## GPI ethanolamine phosphate transferase 2, catalytic subunit (PIGG) in Homo sapiens

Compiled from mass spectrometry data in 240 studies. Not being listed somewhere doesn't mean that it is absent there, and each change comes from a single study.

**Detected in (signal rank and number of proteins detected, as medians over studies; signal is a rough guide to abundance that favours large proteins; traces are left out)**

bronchial epithelial cells  rank 1400 of 3700 (1 study)
NUGC-4 cells  rank 1200 of 2300 (1 study)
iPSC-derived endothelial cells  rank 2200 of 6700 (1 study)
glioma stem cells  rank 2400 of 8500 (2 studies, 310 to 4600)
MKN45 cells  rank 1300 of 2400 (1 study)
Flp-In T-REx 293 cells  rank 2800 of 8300 (1 study)
Hep3B2.1-7 cells  rank 2500 of 6600 (1 study)
THP-1 macrophages (Homo sapiens with Vaccinia virus)  rank 2600 of 7200 (1 study)
proximal tubular epithelial cells  rank 2500 of 6400 (1 study)
N/TERT-1 keratinocytes  rank 2700 of 6900 (1 study)
craniopharyngioma  rank 2300 of 5300 (1 study)
SNU-423 cells  rank 2600 of 6600 (1 study)
Hs 578T cells  rank 2600 of 5800 (1 study)
BT-20 cells  rank 3100 of 8100 (1 study)
THP-1 macrophages  rank 2800 of 6300 (2 studies, 2600 to 3000)
KM12 cells  rank 2900 of 6700 (1 study)
head and neck squamous cell carcinoma tumor  rank 3500 of 9200 (1 study)
trophectoderm stem cells  rank 2000 of 3000 (1 study)
1321N1 cells  rank 3800 of 11000 (1 study)
HFFF-TERT fibroblasts (Homo sapiens with Human betaherpesvirus 5)  rank 3100 of 7000 (2 studies, 1800 to 4400)
mesangial cells  rank 3100 of 6800 (1 study)
iPSC-derived dopaminergic neurons  rank 3500 of 8800 (1 study)
skin organoid epidermis  rank 3200 of 7100 (1 study)
urothelial tumor cells  rank 2400 of 3700 (1 study)
mesenchymal stem cells  rank 3200 of 6800 (1 study)
PEO1 cells  rank 3100 of 6300 (1 study)
Huh7 cells  rank 3900 of 9800 (3 studies, 3700 to 4900)
MEL202 R625G-DEG cells  rank 3500 of 7900 (1 study)
GP2d cells  rank 3300 of 6700 (1 study)
H4 cells  rank 2900 of 5100 (1 study)
organotypic epidermis  rank 3400 of 6700 (1 study)
SW1463 cells  rank 3800 of 8600 (1 study)
MM.1S cells  rank 3000 of 5400 (1 study)
blood outgrowth endothelial cells  rank 3800 of 8300 (1 study)
OV231 cells  rank 3600 of 7200 (1 study)
HPAC cells  rank 3300 of 6100 (1 study)
ARPE-19 cells  rank 3800 of 8300 (1 study)
bone marrow mesenchymal stem cells  rank 3600 of 7100 (1 study)
astrocytes (Homo sapiens with Human immunodeficiency virus 1 with Severe acute respiratory syndrome coronavirus 2)  rank 3200 of 5600 (1 study)
LS1034 cells  rank 3900 of 7900 (1 study)
astrocytes  rank 3300 of 5600 (1 study)
fibroblasts (Homo sapiens with Human betaherpesvirus 5)  rank 3700 of 6900 (1 study)
NCI-H660 cells  rank 4300 of 9500 (1 study)
HL-60 cells  rank 3400 of 5700 (3 studies, 1900 to 4000)
HAP1 cells  rank 3800 of 7200 (5 studies, 3300 to 5400)
HSMM-C3 cells  rank 2900 of 4100 (1 study)
iPSC-derived astrocytes  rank 3700 of 6900 (3 studies, 2500 to 4300)
patient-derived tumoroids  rank 3700 of 6600 (1 study)
astrocytes (Homo sapiens with Severe acute respiratory syndrome coronavirus 2)  rank 3400 of 5600 (1 study)
osteoblasts  rank 3800 of 7100 (1 study)
endothelial colony forming cells  rank 4200 of 8300 (1 study)
A549 cells (Homo sapiens with Influenza A virus)  rank 4300 of 8800 (2 studies, 3000 to 5500)
A375 cells  rank 4100 of 8000 (3 studies, 3900 to 5300)
HT-1080 cells  rank 4200 of 8500 (2 studies, 3500 to 5000)
kidney tubular epithelial cells  rank 4400 of 9200 (1 study)
HFFF2 cells  rank 3800 of 6700 (1 study)
MEG-01 cells  rank 3900 of 7300 (2 studies, 3600 to 4300)
SUM159PT cells  rank 3600 of 6000 (2 studies, 3000 to 4100)
HFF-1 cells (Homo sapiens with Human betaherpesvirus 5)  rank 3300 of 5100 (1 study)
SW480 cells  rank 3800 of 6800 (2 studies, 2700 to 5000)
iPSC-derived microglia  rank 3800 of 6700 (2 studies, 3400 to 4200)
SKOV3-IP1 cells  rank 3700 of 6300 (1 study)
liver endothelial cells  rank 4300 of 8400 (1 study)
K562 cells  rank 3900 of 6900 (9 studies, middle half 2200 to 4800)
MCF7 cells  rank 4200 of 8200 (4 studies, 4100 to 5900)
induced pluripotent stem cells  rank 4200 of 7900 (6 studies, 3500 to 5400)
fibroblasts  rank 3900 of 6800 (3 studies, 2000 to 3900)
fibroblasts (Homo sapiens with Murine respirovirus)  rank 4000 of 7300 (1 study)
aortic endothelial cells  rank 4400 of 8600 (1 study)
D283 Med cells  rank 4600 of 9600 (1 study)
lung endothelial cells  rank 4400 of 8500 (1 study)
cholangiocytes  rank 4100 of 7500 (1 study)
TT cells  rank 4300 of 8100 (1 study)
HepG2 cells  rank 4300 of 8200 (9 studies, middle half 3800 to 4900)
giant cell tumor of bone cells  rank 4000 of 7000 (1 study)
MDA-MB-468 cells  rank 4400 of 8200 (2 studies, 3300 to 5400)
MDA-MB-231-LM2 cells  rank 3600 of 5600 (1 study)
CD4+ T cells  rank 4300 of 7700 (2 studies, 3800 to 4800)
HEK293T cells  rank 4100 of 7200 (9 studies, middle half 3900 to 4900)
lung  rank 4600 of 8800 (1 study)
dermal microvascular endothelial cells  rank 3900 of 6500 (1 study)
kidney endothelial cells  rank 4500 of 8500 (1 study)
hepatic stellate cells  rank 4000 of 6400 (1 study)
prefrontal cortex  rank 4600 of 8500 (1 study)
SK-BR-3 cells  rank 3700 of 5600 (1 study)
EGI-1 cells  rank 3800 of 5800 (1 study)
HUVEC  rank 4600 of 8500 (3 studies, 2200 to 5600)
intestinal epithelial cell monolayers  rank 3700 of 5500 (1 study)
MCF10A cells  rank 4200 of 7200 (5 studies, 2900 to 5000)
LNCaP cells  rank 4000 of 6300 (3 studies, 3500 to 4100)
iPSC-derived neurons  rank 4300 of 7500 (2 studies, 3900 to 4800)
cardiac endothelial cells  rank 4600 of 8400 (1 study)
glioblastoma cells  rank 4700 of 8700 (2 studies, 4100 to 5200)
brain endothelial cells  rank 4600 of 8500 (1 study)
T47D cells  rank 3800 of 5700 (2 studies, 3500 to 4100)
granulosa cells  rank 3800 of 5700 (1 study)
valve interstitial cells  rank 4400 of 7600 (1 study)
PC-3 cells  rank 4500 of 7900 (2 studies, 4500 to 4600)
placenta barrier model  rank 4300 of 7000 (1 study)
osteosarcoma cells  rank 4400 of 7100 (1 study)
WM239A cells  rank 4400 of 7200 (1 study)
embryonic stem cells  rank 4600 of 8000 (2 studies, 4500 to 4800)
HFFF-TERT fibroblasts (Homo sapiens with human cytomegalovirus)  rank 4400 of 7300 (1 study)
HaCaT cells (Homo sapiens with Human alphaherpesvirus 1)  rank 4200 of 6600 (1 study)
intestinal organoid monolayers (Homo sapiens with microbial community)  rank 4200 of 6300 (1 study)
HFFF2 cells (Homo sapiens with Human betaherpesvirus 5)  rank 4300 of 6800 (1 study)
MIA PaCa-2 cells  rank 4400 of 7000 (3 studies, 3800 to 4400)
iPSC-derived macrophages  rank 5000 of 9100 (1 study)
U251 cells  rank 4300 of 6500 (2 studies, 3500 to 5000)
PSN1 cells  rank 5000 of 8900 (1 study)
articular chondrocytes  rank 4500 of 7200 (1 study)
SK-MEL-28 cells  rank 5500 of 11000 (1 study)
HEK293 cells  rank 4500 of 7200 (17 studies, middle half 3800 to 5100)
Mono-Mac-6 cells  rank 4100 of 6000 (1 study)
LS180 cells  rank 5500 of 11000 (1 study)
SU.86.86 cells  rank 4700 of 7900 (1 study)
induced hepatocytes  rank 4100 of 5900 (1 study)
A673 cells  rank 4300 of 6300 (1 study)
dermal fibroblasts  rank 4600 of 7500 (2 studies, 3900 to 5400)
U2OS cells  rank 4800 of 8000 (4 studies, 2800 to 6500)
U-937 cells  rank 4400 of 6500 (2 studies, 4000 to 4700)
MV4-11 cells  rank 4600 of 7400 (3 studies, 4000 to 5500)
T-REx-293 cells  rank 5100 of 8900 (1 study)
foreskin fibroblasts  rank 5100 of 9000 (1 study)
HCT116 cells  rank 5000 of 8300 (5 studies, 4200 to 5700)
prostate cancer organoids  rank 4600 of 7100 (1 study)
retinal pigment epithelium  rank 4600 of 7100 (1 study)
HT-29 cells  rank 4800 of 7500 (3 studies, 2400 to 6700)
umbilical vein endothelial cells  rank 4500 of 6500 (1 study)
induced neurons  rank 5000 of 8000 (2 studies, 3700 to 6300)
H460 cells  rank 4500 of 6500 (1 study)
GAMG cells  rank 4700 of 7000 (2 studies, 4200 to 5100)
HEK293 Flp-In cells  rank 5200 of 8400 (1 study)
urothelial cells (Homo sapiens with BK polyomavirus)  rank 4900 of 7500 (1 study)
DLD-1 cells  rank 5100 of 8100 (2 studies, 4400 to 5800)
OECM-1 cells  rank 4600 of 6700 (1 study)
AML cells  rank 4600 of 6600 (1 study)
A549 cells  rank 5100 of 7900 (11 studies, middle half 4000 to 5200)
pancreatic tumor  rank 5000 of 7600 (1 study)
embryoid bodies  rank 5400 of 9000 (1 study)
urothelial cells  rank 4900 of 7500 (1 study)
COR-L24 cells  rank 5300 of 8500 (1 study)
AsPC-1 cells  rank 4700 of 6700 (1 study)
Huh7 cells (Homo sapiens with MERS coronavirus)  rank 4800 of 6900 (1 study)
hTERT RPE-1 cells  rank 5100 of 7800 (2 studies, 4500 to 5800)
KYSE-270 cells  rank 5300 of 8300 (1 study)
renal proximal tubular epithelial cells  rank 5100 of 7500 (1 study)
renal proximal tubular epithelial cells (Homo sapiens with BK polyomavirus)  rank 5100 of 7500 (1 study)
T-ALL cells  rank 5100 of 7500 (1 study)
OVCAR-3 cells  rank 5500 of 8700 (2 studies, 4600 to 6500)
SH-SY5Y cells  rank 5600 of 8700 (7 studies, 3400 to 6100)
HMy2.C1R cells  rank 5300 of 7700 (1 study)
RC-K8 cells  rank 5400 of 7800 (1 study)
prostate cancer cells  rank 6100 of 9600 (1 study)
SNU-C5 cells (Homo sapiens with Escherichia coli)  rank 6200 of 9100 (1 study)
Merkel cell carcinoma xenograft tumor (Homo sapiens with Mus musculus)  rank 7500 of 11000 (1 study)

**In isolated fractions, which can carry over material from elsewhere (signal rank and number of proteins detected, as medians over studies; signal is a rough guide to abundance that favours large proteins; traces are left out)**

glioblastoma cells, mitochondria-associated membranes  rank 720 of 7500 (1 study)
HEK293T cells, REEP5-positive ER membrane vesicles  rank 730 of 3700 (1 study)
metastatic melanoma tissue, extracellular vesicles  rank 1400 of 6000 (1 study)

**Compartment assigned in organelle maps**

endoplasmic reticulum  MRC-5 cells, SGBS adipocytes

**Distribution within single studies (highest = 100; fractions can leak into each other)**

biliary tract cancer cell lines 100, thyroid cancer cells 89, pancreas cancer cell lines 80, central nervous system cancer cell lines 72, down to haematopoietic and lymphoid cancer cell lines 28
MDA-MB-157 cells 100, MCF7 cells 86, SUM149PT cells 79, HCC38 cells 68, down to BT-20 cells 50
BE-13 cells 100, ALL-PO cells 84, CCRF-SB cells 78, Kasumi-10 cells 73, down to COG-LL-319h cells 31
iPSC-derived endothelial cells 100, HUVEC 100, induced pluripotent stem cells 29
HPAC cells 100, MIA PaCa-2 cells 63, AsPC-1 cells 41, SW1990 cells 33, down to PANC-1 cells 11
fractions of HEK293T cells: REEP5-positive ER membrane vesicles 100, microsomes 21, whole 10

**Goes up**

human A549 cells; NS1 G184R vs NS1 G184 virus (dsRNA-binding mutant, F103/M106 background): quantified only in dsRBD mutant FM G184R (n=6)
human HEK293T cells; HBO1 overexpression vs empty vector: quantified only in HBO1 overexpression (n=3)
human HMC3 microglial cells; Torin2 (24 h) vs DMSO: 2× (n=3)
human iPSC-derived cardiomyocytes; day 60 vs day 5 of maturation, cTnC D65A mutant: quantified only in D65A day 60 flat (n=3)
human iPSC-derived endothelial cells vs human induced pluripotent stem cells; iPSC-derived endothelial cells (day 21) vs undifferentiated iPSCs: 3.6× (n=3)
human induced pluripotent stem cells differentiated into keratinocytes in culture; day 17 of differentiation vs day 0: 3.8× (n=5)
human Ff-I01 iPSCs differentiated into hepatocyte-like cells in 2D culture; day 11 of differentiation vs day 0 iPSCs: 1.8× (n=3)
human Ff-I01 iPSCs differentiated into hepatocyte-like cells in 2D culture; day 13 of differentiation vs day 0 iPSCs: 2.2× (n=3)
human Ff-I01 iPSCs differentiated into hepatocyte-like cells in 2D culture; day 17 of differentiation vs day 0 iPSCs: 4.9× (n=2)
human Ff-I01 iPSCs differentiated into hepatocyte-like cells in 2D culture; day 21 of differentiation vs day 0 iPSCs: 2.8× (n=3)
human K029A melanoma cells; chronic BRAF-inhibitor resistant vs parental, both DMSO-treated: 1.4× (n=3)
human LNCaP cells; compound T (48 h) vs DMSO: 1.9× (n=3)
human LUHMES cells differentiated towards neurons in culture; day 15 of differentiation vs day 0, wild type: 1.7× (n=3)
human MCF7 breast cancer cells; STARD7 shRNA knockdown vs control shRNA: 1.7× (n=3)
human MCF7 breast cancer cells; long-term estrogen-deprived (LTED) cells in their own estrogen-free medium vs parental cells in normal medium: 1.7× (n=3)
human MCF7 breast cancer cells; long-term estrogen deprivation vs parental regular medium: 1.9× (n=3)
human MDA-MB-231 breast cancer cells; palbociclib (7 days) vs DMSO, in serum-containing medium: 1.5× (n=2)
human MDA-MB-231 breast cancer cells; palbociclib (7 days) vs DMSO, serum-free medium for the last 24 h: 1.3× (n=3)
human PaTu-8988T pancreatic cancer cells; 5 uM brequinar (24 h) vs DMSO: 1.3× (n=3)
human PC3 prostate cancer cells vs human RWPE-1 benign prostate epithelial cells; PC3 prostate cancer cells vs benign RWPE-1 cells, both in MEM: 2.1× (n=3)
PMA-differentiated human THP-1 macrophages vs human THP-1 cells; PMA-differentiated M0 macrophages vs undifferentiated THP-1 monocytes: 1.6× (n=3)
human U937 promonocytic cells; DON vs untreated: 1.4× (n=3)
human U937 promonocytic cells; DON plus prostratin vs untreated: 1.5× (n=3)

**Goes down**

human A549 cells; PR8 wild-type influenza A virus infection vs mock: quantified only in mock (n=6)
cultured human cells (FamC set); Torin vs DMSO: 1.3× (n=4)
normal human dermal fibroblasts cultured in vitro; conversion into adipocyte-like cells vs non-converted fibroblasts: quantified only in Fibroblasts (n=6)
embryoid bodies differentiated from human H9 embryonic stem cells vs human H9 embryonic stem cells; embryoid body differentiation vs undifferentiated stem cells: 1.5× (n=3)
human Huh7.5 hepatoma cells transduced with lentivirus; Zika virus infection vs mock, in empty-vector control cells: 3.3× (n=4)
human induced pluripotent stem cells 201B7 vs human dermal fibroblasts HDF1388 in culture; iPSC 201B7 vs parental dermal fibroblasts: 5.3× (n=3)
human KOLF2.1J iPSCs differentiated into neurons in culture; day 10 of neuronal differentiation vs undifferentiated iPSCs: 1.5× (n=5)
human KOLF2.1J iPSCs differentiated into neurons in culture; day 14 of neuronal differentiation vs undifferentiated iPSCs: 1.7× (n=5)
human KOLF2.1J iPSCs differentiated into neurons in culture; day 21 of neuronal differentiation vs undifferentiated iPSCs: 1.6× (n=5)
human KOLF2.1J iPSCs differentiated into neurons in culture; day 28 of neuronal differentiation vs undifferentiated iPSCs: 2.2× (n=5)
human SH-SY5Y neuroblastoma cells; differentiated vs undifferentiated, wild type: 1.5× (n=3)

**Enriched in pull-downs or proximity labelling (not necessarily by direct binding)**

anti-FLAG pull-downs from human HaCaT keratinocytes expressing FLAG-tagged dengue virus envelope protein; wild-type envelope pull-down vs control pull-down: 4.9× (n=3)
anti-FLAG pull-downs from human HaCaT keratinocytes expressing FLAG-tagged dengue virus envelope protein; E273T envelope pull-down vs control pull-down: 7.3× (n=3)
anti-FLAG pull-downs from human Flp-In T-REx HEK293 cells inducibly expressing V5-FLAG-tagged GCase or empty vector; wild-type GCase pull-down vs empty vector control: 7.5× (n=2)
anti-FLAG pull-downs from human Flp-In T-REx HEK293 cells inducibly expressing V5-FLAG-tagged GCase or empty vector; E326K GCase pull-down vs empty vector control: 7.2× (n=2)
anti-FLAG pull-downs from human Flp-In T-REx HEK293 cells inducibly expressing V5-FLAG-tagged GCase or empty vector; L444P GCase pull-down vs empty vector control: 5.9× (n=2)
streptavidin pull-downs of biotinylated proteins from human HEK293T cells transiently expressing APEX2 fusion proteins; GPER1-APEX2 proximity labelling vs APEX2-NES control: 2.6× (n=3)
streptavidin pull-downs of biotinylated proteins from human HEK293T cells transiently expressing APEX2 fusion proteins; GPER1-APEX2 with estradiol vs APEX2-NES control: 2.7× (n=3)
anti-myc pull-downs from human HEK293T cells; EMC1-myc (Bpa variants) pull-down vs empty vector control: 6.9× (n=4)
anti-FLAG pull-downs from human Huh7 cells expressing FLAG-tagged dengue virus envelope protein; wild-type envelope pull-down vs control pull-down: quantified only in Huh7 WT E (n=3)
anti-FLAG pull-downs from human Huh7 cells expressing FLAG-tagged dengue virus envelope protein; E273T envelope pull-down vs control pull-down: quantified only in Huh7 E273T (n=3)
GFP-Trap pull-downs from lentivirally transduced human HUVECs; mEGFP-SEC22B pull-down vs mEGFP alone pull-down: quantified only in SEC22B-GFP (n=3)
streptavidin pull-downs from human RPMI8226 cells expressing TurboID-CSN5; TurboID-CSN5 with biotin vs without biotin: quantified only in biotin (n=3)

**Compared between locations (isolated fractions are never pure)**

Homo sapiens A549 cells; late vs early endosomes, infected without amphotericin B: 1.9× lower (n=3)
Homo sapiens CD4+ T cells; membrane/organelle fraction vs cytosol, resting cells: 1.7× higher (n=3)
Homo sapiens foreskin fibroblasts; nuclear vs cytoplasmic fraction, mock-infected: 3.4× higher (n=3)
Homo sapiens; immortalized HCMEC/D3 cells vs primary HBMVEC: 2.3× lower (n=3)
human HEK293T cells expressing cleavable epitope-tagged REEP5; microsomes vs cell lysate: 1.9× higher (n=3)
Homo sapiens; HUVECs vs iPSCs: 3.5× higher (n=3)

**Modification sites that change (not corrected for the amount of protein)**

S639 phosphorylation (Q5H8A4): human pancreatic ductal adenocarcinoma cells; copanlisib plus subasumstat (24 h) vs vehicle control (24 h): 3.5× higher (n=3)